## Rhodotorula toruloides MFS monosaccharide transporter (RHTO_03685)

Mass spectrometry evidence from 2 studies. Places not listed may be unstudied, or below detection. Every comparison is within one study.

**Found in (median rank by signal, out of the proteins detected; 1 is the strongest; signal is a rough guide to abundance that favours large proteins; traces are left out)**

cultured cells  #1500 of 3000 (2 studies, 1400 to 1600)

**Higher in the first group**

adapted strain with 20 mmol/L H2O2 (171 h) vs parental strain without H2O2 (168 h), both in late stationary phase — Rhodotorula toruloides cells grown on xylose in batch bioreactors — 1.9× (n=3)

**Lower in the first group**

120 h stationary phase vs 48 h exponential phase — Rhodotorula toruloides cells grown on xylose in batch bioreactors — 5× (n=3)
168 h late stationary phase vs 48 h exponential phase — Rhodotorula toruloides cells grown on xylose in batch bioreactors — 8.2× (n=3)